== Homo sapiens B7Z539 (cDNA FLJ56954, highly similar to Inter-alpha-trypsin inhibitor heavy chain H1) ==

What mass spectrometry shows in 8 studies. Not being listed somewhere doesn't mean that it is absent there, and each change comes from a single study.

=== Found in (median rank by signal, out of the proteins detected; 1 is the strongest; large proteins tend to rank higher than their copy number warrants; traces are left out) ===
craniopharyngioma [no. 390 of 5300 (1 study)]
nasal mucosa [no. 180 of 860 (1 study)]
meninges [no. 620 of 2400 (1 study)]
colon mucosa [no. 740 of 3100 (2 studies, 620 to 850)]
gingival fibroblasts (Homo sapiens with Human alphaherpesvirus 1) [no. 2200 of 5200 (1 study)]
meningioma [no. 1500 of 2100 (1 study)]

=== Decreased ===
surgically resected breast tissue from patients with triple-negative breast cancer; triple-negative breast tumor vs matched adjacent non-tumor tissue: 1.9x (n=9)
skin biopsies of human volunteers and psoriasis patients; psoriatic lesional skin vs healthy skin: 1.9x (n=5)